nup45 Nucleoporin nup45 in Schizosaccharomyces pombe

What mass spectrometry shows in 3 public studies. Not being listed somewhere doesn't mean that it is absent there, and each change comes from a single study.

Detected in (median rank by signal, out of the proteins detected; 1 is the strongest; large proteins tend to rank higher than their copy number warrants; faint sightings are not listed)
* cultured cells [rank 1500 of 3000 (2 studies, 1400 to 1600)]

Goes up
* phosphate-free medium for 24 h vs before starvation [Schizosaccharomyces pombe whole-cell lysates]: 1.3-fold

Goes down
* thiamine (4 h, slp1 repression) vs 0 h [fission yeast p41-nmt1:slp1 cells grown in EMM]: 1.9-fold (n=4)
* thiamine (5 h, slp1 repression) vs 0 h [fission yeast p41-nmt1:slp1 cells grown in EMM]: 2.1-fold (n=4)
* thiamine (6 h, slp1 repression) vs 0 h [fission yeast p41-nmt1:slp1 cells grown in EMM]: 2.4-fold (n=4)